Serum metabolites of male Swiss Webster mice mono-colonized with Clostridium sporogenes

Germ-free adult male Swiss Webster mice were colonized with a single strain of Clostridium sporogenes and kept for four weeks on standard chow before serum was collected by cardiac puncture. This anaerobe ferments amino acids and converts tryptophan to indole-3-propionic acid, which enters the host circulation. Metabolites were identified by matching retention time and mass to a library of authentic standards.

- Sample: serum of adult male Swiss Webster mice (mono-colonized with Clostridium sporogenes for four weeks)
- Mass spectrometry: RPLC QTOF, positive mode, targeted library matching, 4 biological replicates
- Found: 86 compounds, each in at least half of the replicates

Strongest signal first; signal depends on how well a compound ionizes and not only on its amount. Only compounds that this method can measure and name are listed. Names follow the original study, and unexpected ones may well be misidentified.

| Rank | Metabolite | Detected in |
| --- | --- | --- |
| 1 | Leucine or Norleucine | 4/4 |
| 2 | Phenylalanine | 4/4 |
| 3 | Allo-isoleucine or Isoleucine | 4/4 |
| 4 | Valine | 4/4 |
| 5 | Tryptophan | 4/4 |
| 6 | Tyrosine | 4/4 |
| 7 | Methionine | 4/4 |
| 8 | Azelaic acid | 4/4 |
| 9 | Indolepropionic acid | 4/4 |
| 10 | Choline | 4/4 |
| 11 | Betaine | 4/4 |
| 12 | Carnitine | 4/4 |
| 13 | Proline | 4/4 |
| 14 | Pyroglutamic acid | 4/4 |
| 15 | Suberic acid | 4/4 |
| 16 | Creatine | 4/4 |
| 17 | Nicotinamide | 4/4 |
| 18 | Glycerophosphocholine | 4/4 |
| 19 | Serotonin | 4/4 |
| 20 | Inosine | 4/4 |
| 21 | 4-Methylcatechol | 4/4 |
| 22 | Methyl indole-3-acetate | 4/4 |
| 23 | Homovanillic acid | 4/4 |
| 24 | Adipic acid | 4/4 |
| 25 | Glutamine | 4/4 |
| 26 | CAR 3:0 | 4/4 |
| 27 | Hippuric acid | 4/4 |
| 28 | Sebacic acid | 4/4 |
| 29 | Taurine | 4/4 |
| 30 | Sphinganine | 4/4 |
| 31 | Deoxycarnitine | 4/4 |
| 32 | Trigonelline | 4/4 |
| 33 | Palmitic acid | 4/4 |
| 34 | 1,6-Anhydroglucose | 4/4 |
| 35 | Hypoxanthine | 4/4 |
| 36 | Arginine | 4/4 |
| 37 | Hydroquinone | 4/4 |
| 38 | 2,6-Dimethoxybenzoic acid | 4/4 |
| 39 | Phenylacetic acid | 4/4 |
| 40 | Adenosine | 4/4 |
| 41 | Hexose phosphate | 4/4 |
| 42 | Lysine | 4/4 |
| 43 | Alanine or Beta-Alanine or Sarcosine | 4/4 |
| 44 | Corticosterone or Reichstein's substance S | 4/4 |
| 45 | N-(Indol-3-ylacetyl)alanine | 4/4 |
| 46 | Citrulline | 4/4 |
| 47 | Uridine | 4/4 |
| 48 | Indoleacrylic acid | 4/4 |
| 49 | Pantothenic acid | 4/4 |
| 50 | Heptadecanoic acid | 4/4 |
| 51 | Guanosine | 4/4 |
| 52 | Pyrogallol | 4/4 |
| 53 | Pyridoxamine | 4/4 |
| 54 | Phenylacetylglycine | 4/4 |
| 55 | N-Acetylleucine | 4/4 |
| 56 | Allantoin | 4/4 |
| 57 | Isovalerylglycine | 4/4 |
| 58 | 5-Hydroxymethyl-2-furancarboxylic acid | 4/4 |
| 59 | Cinnamoylglycine | 4/4 |
| 60 | N-Butyrylglycine | 4/4 |
| 61 | N-Acetylphenylalanine | 4/4 |
| 62 | Hexanoylglycine | 4/4 |
| 63 | Methyladipic acid or Pimelic acid | 4/4 |
| 64 | 3-Hydroxypropionic acid | 4/4 |
| 65 | 5'-Methylthioadenosine | 4/4 |
| 66 | 3-Aminosalicylic acid | 4/4 |
| 67 | Citric acid | 4/4 |
| 68 | Creatinine | 4/4 |
| 69 | Indolelactic acid | 4/4 |
| 70 | N-Acetyltyrosine | 4/4 |
| 71 | 2,6-Diaminoheptanedioic acid | 4/4 |
| 72 | Ornithine | 4/4 |
| 73 | N-Acetylglutamine | 4/4 |
| 74 | 1-Aminocyclopropane-1-carboxylic acid | 4/4 |
| 75 | S-Adenosylhomocysteine | 4/4 |
| 76 | Elaidic acid or Oleic acid or Petroselinic acid | 4/4 |
| 77 | CAR 12:0 | 4/4 |
| 78 | Stearic acid | 4/4 |
| 79 | Indoleacetic acid | 4/4 |
| 80 | Kynurenic acid | 4/4 |
| 81 | Xanthosine | 4/4 |
| 82 | N-Acetylmethionine | 4/4 |
| 83 | Lumichrome | 4/4 |
| 84 | 2-Aminoadipic acid | 4/4 |
| 85 | MG 14:0 | 4/4 |
| 86 | Riboflavin | 3/4 |

Indolepropionic acid ranks close behind the abundant essential amino acids, reflecting absorption of this bacterial tryptophan product from the gut. Hippuric acid and indoleacrylic acid, other aromatic metabolites linked to gut microbes, are also detected.